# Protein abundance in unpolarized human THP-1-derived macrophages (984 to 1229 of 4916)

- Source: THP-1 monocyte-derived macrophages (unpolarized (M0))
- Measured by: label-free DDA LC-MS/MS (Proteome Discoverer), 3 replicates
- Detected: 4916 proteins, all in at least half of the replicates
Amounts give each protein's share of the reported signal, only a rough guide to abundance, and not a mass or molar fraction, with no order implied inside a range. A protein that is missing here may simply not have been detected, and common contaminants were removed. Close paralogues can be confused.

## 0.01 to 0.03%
- AAK1 (AP2-associated protein kinase 1) [Q2M2I8]
- ABCF2 (ATP-binding cassette sub-family F member 2) [Q9UG63]
- ACAA2 (3-ketoacyl-CoA thiolase, mitochondrial) [P42765]
- ACBD3 (Golgi resident protein GCP60) [Q9H3P7]
- ACSL3 (Fatty acid CoA ligase Acsl3) [O95573]
- ACTL6A (Actin-like protein 6A) [O96019]
- ADSS2 (Adenylosuccinate synthetase isozyme 2) [P30520]
- AFG3L2 (Mitochondrial inner membrane m-AAA protease component AFG3L2) [Q9Y4W6]
- AIP (AH receptor-interacting protein) [O00170]
- AKR1B1 (Aldo-keto reductase family 1 member B1) [P15121]
- APEH (Acylamino-acid-releasing enzyme) [P13798]
- APLP2 (Amyloid beta precursor like protein 2) [Q06481]
- APOBR (Apolipoprotein B receptor) [Q0VD83]
- ARAF (Serine/threonine-protein kinase A-Raf) [P10398]
- ARHGAP17 (Rho GTPase-activating protein 17) [Q68EM7]
- ASAP1 (Arf-GAP with SH3 domain, ANK repeat and PH domain-containing protein 1) [Q9ULH1]
- ATAD3A (ATPase family AAA domain-containing protein 3A) [Q9NVI7]
- ATG7 (Ubiquitin-like modifier-activating enzyme ATG7) [O95352]
- ATP5F1D (ATP synthase F(1) complex subunit delta, mitochondrial) [P30049]
- ATP5ME (ATP synthase F(0) complex subunit e, mitochondrial) [P56385]
- ATP6V0D1 (V-type proton ATPase subunit d 1) [P61421]
- ATP6V1C1 (V-type proton ATPase subunit C 1) [P21283]
- ATP6V1H (V-type proton ATPase subunit H) [Q9UI12]
- ATXN10 (Ataxin-10) [Q9UBB4]
- B2M (Beta-2-microglobulin) [P61769]
- BCKDK (Branched-chain alpha-ketoacid dehydrogenase kinase) [O14874]
- BLMH (Bleomycin hydrolase) [Q13867]
- BLVRA (Biliverdin reductase A) [P53004]
- BOLA2 (BolA-like protein 2) [Q9H3K6]
- BOP1 (Ribosome biogenesis protein BOP1) [Q14137]
- BPNT1 (3'(2'),5'-bisphosphate nucleotidase 1) [O95861]
- BST1 (ADP-ribosyl cyclase/cyclic ADP-ribose hydrolase 2) [Q10588]
- BTF3 (Transcription factor BTF3) [P20290]
- BZW2 (eIF5-mimic protein 1) [Q9Y6E2]
- CAMK1 (Calcium/calmodulin-dependent protein kinase type 1) [Q14012]
- CAPNS1 (Calpain small subunit 1) [P04632]
- CAST (Calpastatin) [P20810]
- CD38 (ADP-ribosyl cyclase/cyclic ADP-ribose hydrolase 1) [P28907]
- CD44 (CD44 antigen) [P16070]
- CDK1 (Cyclin-dependent kinase 1) [P06493]
- CEP170 (Centrosomal protein of 170 kDa) [Q5SW79]
- CHORDC1 (Cysteine and histidine-rich domain-containing protein 1) [Q9UHD1]
- CIAPIN1 (Anamorsin) [Q6FI81]
- CKB (Creatine kinase B-type) [P12277]
- CLTB (Clathrin light chain B) [P09497]
- CNBP (CCHC-type zinc finger nucleic acid binding protein) [P62633]
- CNDP2 (Cytosolic non-specific dipeptidase) [Q96KP4]
- COX6B1 (Cytochrome c oxidase subunit 6B1) [P14854]
- COX6C (Cytochrome c oxidase subunit 6C) [P09669]
- CPSF6 (Cleavage and polyadenylation specificity factor subunit 6) [Q16630]
- CRKL (Crk-like protein) [P46109]
- CSK (Tyrosine-protein kinase CSK) [P41240]
- CTSC (Dipeptidyl peptidase 1) [P53634]
- CTSL (Procathepsin L) [P07711]
- CUL1 (Cullin-1) [Q13616]
- DAD1 (Dolichyl-diphosphooligosaccharide--protein glycosyltransferase subunit DAD1) [P61803]
- DCPS (m7GpppX diphosphatase) [Q96C86]
- DCTN2 (Dynactin subunit 2) [Q13561]
- DDX18 (ATP-dependent RNA helicase DDX18) [Q9NVP1]
- DDX19A (ATP-dependent RNA helicase DDX19A) [Q9NUU7]
- DDX42 (ATP-dependent RNA helicase DDX42) [Q86XP3]
- DHX30 (ATP-dependent RNA helicase DHX30) [Q7L2E3]
- DLST (Dihydrolipoyllysine-residue succinyltransferase component of 2-oxoglutarate dehydrogenase complex, mitochondrial) [P36957]
- DNAJA1 (DnaJ homolog subfamily A member 1) [P31689]
- DNAJC8 (DnaJ homolog subfamily C member 8) [O75937]
- DNPH1 (5-hydroxymethyl-dUMP N-hydrolase) [O43598]
- DPP7 (Dipeptidyl peptidase 2) [Q9UHL4]
- DTYMK (Thymidylate kinase) [P23919]
- DYNC1I2 (Cytoplasmic dynein 1 intermediate chain 2) [Q13409]
- EDC4 (Enhancer of mRNA-decapping protein 4) [Q6P2E9]
- EEF1A2 (Elongation factor 1-alpha 2) [Q05639]
- EHBP1L1 (EH domain-binding protein 1-like protein 1) [Q8N3D4]
- EHD4 (EH domain-containing protein 4) [Q9H223]
- EIF2A (Eukaryotic translation initiation factor 2A) [Q9BY44]
- EIF3D (Eukaryotic translation initiation factor 3 subunit D) [O15371]
- EIF4A2 (Eukaryotic initiation factor 4A-II) [Q14240]
- EIF4B (Eukaryotic translation initiation factor 4B) [P23588]
- EIF6 (Eukaryotic translation initiation factor 6) [P56537]
- ELOB (Elongin-B) [Q15370]
- ELOC (Elongin-C) [Q15369]
- ERMP1 (Endoplasmic reticulum metallopeptidase 1) [Q7Z2K6]
- ETHE1 (Persulfide dioxygenase ETHE1, mitochondrial) [O95571]
- EVL (Ena/VASP-like protein) [Q9UI08]
- EWSR1 (RNA-binding protein EWS) [Q01844]
- FARSA (Phenylalanine--tRNA ligase alpha subunit) [Q9Y285]
- FCER1G (High affinity immunoglobulin epsilon receptor subunit gamma) [P30273]
- FKBP15 (FK506-binding protein 15) [Q5T1M5]
- FKBP1A (Peptidyl-prolyl cis-trans isomerase FKBP1A) [P62942]
- FKBP4 (Peptidyl-prolyl cis-trans isomerase FKBP4) [Q02790]
- FMNL1 (Formin-like protein 1) [O95466]
- G3BP2 (Ras GTPase-activating protein-binding protein 2) [Q9UN86]
- GAPVD1 (GTPase-activating protein and VPS9 domain-containing protein 1) [Q14C86]
- GATD3B (Glutamine amidotransferase-like class 1 domain-containing protein 3B, mitochondrial) [A0A0B4J2D5]
- GBE1 (1,4-alpha-glucan-branching enzyme) [Q04446]
- GET3 (ATPase GET3) [O43681]
- GGH (Gamma-glutamyl hydrolase) [Q92820]
- GLS (Glutaminase kidney isoform, mitochondrial) [O94925]
- GNB1 (Guanine nucleotide-binding protein G(I)/G(S)/G(T) subunit beta-1) [P62873]
- GOLGA5 (Golgin subfamily A member 5) [Q8TBA6]
- GOT2 (Aspartate aminotransferase, mitochondrial) [P00505]
- GPC4 (Glypican-4) [O75487]
- GPX4 (Phospholipid hydroperoxide glutathione peroxidase GPX4) [P36969]
- GRHPR (Glyoxylate reductase/hydroxypyruvate reductase) [Q9UBQ7]
- GRK2 (Beta-adrenergic receptor kinase 1) [P25098]
- GRPEL1 (GrpE protein homolog 1, mitochondrial) [Q9HAV7]
- GSS (Glutathione synthetase) [P48637]
- GSTK1 (Glutathione S-transferase kappa 1) [Q9Y2Q3]
- GSTM1 (Glutathione S-transferase Mu 1) [P09488]
- GSTM3 (Glutathione S-transferase Mu 3) [P21266]
- HMGB3 (High mobility group protein B3) [O15347]
- HMOX1 (Heme oxygenase 1) [P09601]
- IDH3G (Isocitrate dehydrogenase [NAD] subunit gamma, mitochondrial) [P51553]
- IFI16 (Gamma-interferon-inducible protein 16) [Q16666]
- IPO4 (Importin-4) [Q8TEX9]
- IPO9 (Importin-9) [Q96P70]
- KCNAB2 (Voltage-gated potassium channel subunit beta-2) [Q13303]
- KPNA6 (Importin subunit alpha-7) [O60684]
- LACTB2 (Endoribonuclease LACTB2) [Q53H82]
- LAMP1 (Lysosome-associated membrane glycoprotein 1) [P11279]
- LAMTOR1 (Ragulator complex protein LAMTOR1) [Q6IAA8]
- LARP1 (La-related protein 1) [Q6PKG0]
- LRRC47 (Leucine-rich repeat-containing protein 47) [Q8N1G4]
- LSM4 (U6 snRNA-associated Sm-like protein LSm4) [Q9Y4Z0]
- LYPLA1 (Acyl-protein thioesterase 1) [O75608]
- M6PR (Cation-dependent mannose-6-phosphate receptor) [P20645]
- MAP1S (Microtubule-associated protein 1S) [Q66K74]
- MAP2K2 (Dual specificity mitogen-activated protein kinase kinase 2) [P36507]
- MAPK1 (Mitogen-activated protein kinase 1) [P28482]
- MTCH2 (Mitochondrial carrier homolog 2) [Q9Y6C9]
- MYBBP1A (Myb-binding protein 1A) [Q9BQG0]
- MYO18A (Unconventional myosin-XVIIIa) [Q92614]
- NAP1L4 (Nucleosome assembly protein 1-like 4) [Q99733]
- NCF2 (Neutrophil cytosol factor 2) [P19878]
- NHLRC2 (NHL repeat-containing protein 2) [Q8NBF2]
- NIBAN2 (Protein Niban 2) [Q96TA1]
- NOP58 (Nucleolar protein 58) [Q9Y2X3]
- NRDC (Nardilysin) [O43847]
- NSUN2 (RNA cytosine C(5)-methyltransferase NSUN2) [Q08J23]
- NUCKS1 (Nuclear ubiquitous casein and cyclin-dependent kinase substrate 1) [Q9H1E3]
- NUDT5 (ADP-sugar pyrophosphatase) [Q9UKK9]
- NXF1 (Nuclear RNA export factor 1) [Q9UBU9]
- OAS1 (2'-5'-oligoadenylate synthase 1) [P00973]
- OGT (UDP-N-acetylglucosamine--peptide N-acetylglucosaminyltransferase 110 kDa subunit) [O15294]
- OPA1 (Dynamin-like GTPase OPA1, mitochondrial) [O60313]
- OSTF1 (Osteoclast-stimulating factor 1) [Q92882]
- PCMT1 (Protein-L-isoaspartate(D-aspartate) O-methyltransferase) [P22061]
- PEA15 (Astrocytic phosphoprotein PEA-15) [Q15121]
- PEPD (Xaa-Pro dipeptidase) [P12955]
- PFDN2 (Prefoldin subunit 2) [Q9UHV9]
- PFDN5 (Prefoldin subunit 5) [Q99471]
- PGAM5 (Serine/threonine-protein phosphatase PGAM5, mitochondrial) [Q96HS1]
- PGP (Glycerol-3-phosphate phosphatase) [A6NDG6]
- PITPNB (Phosphatidylinositol transfer protein beta isoform) [P48739]
- PLAA (Phospholipase A-2-activating protein) [Q9Y263]
- PLCB2 (1-phosphatidylinositol 4,5-bisphosphate phosphodiesterase beta-2) [Q00722]
- PLPBP (Pyridoxal phosphate homeostasis protein) [O94903]
- PNN (Pinin) [Q9H307]
- PNPT1 (Polyribonucleotide nucleotidyltransferase 1, mitochondrial) [Q8TCS8]
- PPP3CA (Protein phosphatase 3 catalytic subunit alpha) [Q08209]
- PPP3R1 (Calcineurin subunit B type 1) [P63098]
- PRKAR2A (cAMP-dependent protein kinase type II-alpha regulatory subunit) [P13861]
- PRPF3 (U4/U6 small nuclear ribonucleoprotein Prp3) [O43395]
- PRPS1 (Ribose-phosphate pyrophosphokinase 1) [P60891]
- PSMB4 (Proteasome subunit beta type-4) [P28070]
- PSMB7 (Proteasome subunit beta type-7) [Q99436]
- PSMD14 (26S proteasome non-ATPase regulatory subunit 14) [O00487]
- PSMD7 (26S proteasome non-ATPase regulatory subunit 7) [P51665]
- PSMD8 (26S proteasome non-ATPase regulatory subunit 8) [P48556]
- PTK2B (Protein-tyrosine kinase 2-beta) [Q14289]
- PTPN12 (Tyrosine-protein phosphatase non-receptor type 12) [Q05209]
- QKI (KH domain-containing RNA-binding protein QKI) [Q96PU8]
- RAB11FIP1 (Rab11 family-interacting protein 1) [Q6WKZ4]
- RABGGTA (Geranylgeranyl transferase type-2 subunit alpha) [Q92696]
- RAP1GDS1 (Rap1 GTPase-GDP dissociation stimulator 1) [P52306]
- RASA1 (Ras GTPase-activating protein 1) [P20936]
- RBM12 (RNA-binding protein 12) [Q9NTZ6]
- RBM25 (RNA-binding protein 25) [P49756]
- RBM4 (RNA-binding protein 4) [Q9BWF3]
- RBM8A (RNA-binding protein 8A) [Q9Y5S9]
- RCC1 (Regulator of chromosome condensation) [P18754]
- RECQL (ATP-dependent DNA helicase Q1) [P46063]
- RNF213 (E3 ubiquitin-protein ligase RNF213) [Q63HN8]
- RNPS1 (RNA-binding protein with serine-rich domain 1) [Q15287]
- RPL36AL (Ribosomal protein eL42-like) [Q969Q0]
- RPS29 (Small ribosomal subunit protein uS14) [P62273]
- RPS4Y1 (Small ribosomal subunit protein eS4, Y isoform 1) [P22090]
- RUFY1 (RUN and FYVE domain-containing protein 1) [Q96T51]
- SART3 (Spliceosome associated factor 3, U4/U6 recycling protein) [Q15020]
- SEC61A1 (Protein transport protein Sec61 subunit alpha isoform 1) [P61619]
- SF3A2 (Splicing factor 3A subunit 2) [Q15428]
- SH3GLB1 (Endophilin-B1) [Q9Y371]
- SKP1 (S-phase kinase-associated protein 1) [P63208]
- SLC16A3 (Monocarboxylate transporter 4) [O15427]
- SMARCA2 (SWI/SNF-related matrix-associated actin-dependent regulator of chromatin subfamily A member 2) [P51531]
- SNRPA (U1 small nuclear ribonucleoprotein A) [P09012]
- SNRPB2 (U2 small nuclear ribonucleoprotein B'') [P08579]
- SNRPD1 (Small nuclear ribonucleoprotein Sm D1) [P62314]
- SNRPF (Small nuclear ribonucleoprotein F) [P62306]
- SNX5 (Sorting nexin-5) [Q9Y5X3]
- SOD2 (Superoxide dismutase [Mn], mitochondrial) [P04179]
- SON (Protein SON) [P18583]
- SORL1 (Sortilin-related receptor) [Q92673]
- SPCS2 (Signal peptidase complex subunit 2) [Q15005]
- SPTAN1 (Spectrin alpha chain, non-erythrocytic 1) [Q13813]
- SPTBN1 (Spectrin beta chain, non-erythrocytic 1) [Q01082]
- SQSTM1 (Sequestosome-1) [Q13501]
- SRP54 (Signal recognition particle subunit SRP54) [P61011]
- SRPRB (Signal recognition particle receptor subunit beta) [Q9Y5M8]
- SRRM1 (Serine/arginine repetitive matrix protein 1) [Q8IYB3]
- SSBP1 (Single-stranded DNA-binding protein, mitochondrial) [Q04837]
- STOML2 (Stomatin-like protein 2, mitochondrial) [Q9UJZ1]
- SUCLA2 (Succinate--CoA ligase [ADP-forming] subunit beta, mitochondrial) [Q9P2R7]
- SUMO2 (Small ubiquitin-related modifier 2) [P61956]
- SUPT5H (Transcription elongation factor SPT5) [O00267]
- SUPT6H (Transcription elongation factor SPT6) [Q7KZ85]
- SURF4 (Surfeit locus protein 4) [O15260]
- TARDBP (TAR DNA-binding protein 43) [Q13148]
- TBL2 (Transducin beta-like protein 2) [Q9Y4P3]
- TCEA1 (Transcription elongation factor A protein 1) [P23193]
- TCIRG1 (V-type proton ATPase 116 kDa subunit a 3) [Q13488]
- TECR (Very-long-chain enoyl-CoA reductase) [Q9NZ01]
- TFG (Protein TFG) [Q92734]
- THOP1 (Thimet oligopeptidase) [P52888]
- TMED2 (Transmembrane emp24 domain-containing protein 2) [Q15363]
- TMED7 (Transmembrane emp24 domain-containing protein 7) [Q9Y3B3]
- TOMM40 (Mitochondrial import receptor subunit TOM40 homolog) [O96008]
- TPP1 (Tripeptidyl-peptidase 1) [O14773]
- TRA2B (Transformer-2 protein homolog beta) [P62995]
- TRAF3 (TNF receptor-associated factor 3) [Q13114]
- TTLL12 (Tubulin--tyrosine ligase-like protein 12) [Q14166]
- TXNDC17 (Thioredoxin domain-containing protein 17) [Q9BRA2]
- UBE2K (Ubiquitin-conjugating enzyme E2 K) [P61086]
- UCHL3 (Ubiquitin carboxyl-terminal hydrolase isozyme L3) [P15374]
- UCHL5 (Ubiquitin carboxyl-terminal hydrolase isozyme L5) [Q9Y5K5]
- UGDH (UDP-glucose 6-dehydrogenase) [O60701]
- USP14 (Ubiquitin carboxyl-terminal hydrolase 14) [P54578]
- USP5 (Ubiquitin carboxyl-terminal hydrolase 5) [P45974]
- VPS26A (Vacuolar protein sorting-associated protein 26A) [O75436]
- VPS29 (Vacuolar protein sorting-associated protein 29) [Q9UBQ0]
- VPS4B (Vacuolar protein sorting-associated protein 4B) [O75351]
- VTA1 (Vacuolar protein sorting-associated protein VTA1 homolog) [Q9NP79]
- WDFY1 (WD repeat and FYVE domain-containing protein 1) [Q8IWB7]
- WDR26 (WD repeat-containing protein 26) [Q9H7D7]
- XPO7 (Exportin-7) [Q9UIA9]
- XPOT (Exportin-T) [O43592]
- ZC3HAV1 (Zinc finger CCCH-type antiviral protein 1) [Q7Z2W4]